mRpS18B, Small ribosomal subunit protein mS40, Drosophila melanogaster [Q9VIN9]

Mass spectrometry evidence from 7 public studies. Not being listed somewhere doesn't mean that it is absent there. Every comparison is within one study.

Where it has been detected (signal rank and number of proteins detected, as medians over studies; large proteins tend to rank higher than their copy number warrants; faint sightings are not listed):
flight muscle — rank 1000 of 2200 (1 study)
whole body — rank 2300 of 4900 (2 studies, 1800 to 2800)
testis — rank 2700 of 5700 (1 study)
head — rank 3200 of 5800 (2 studies, 3000 to 3300)
prepupa — rank 4100 of 6900 (1 study)

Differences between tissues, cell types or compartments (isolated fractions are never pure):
jump muscle vs flight muscle, in Drosophila melanogaster: 2.6x lower (n=2)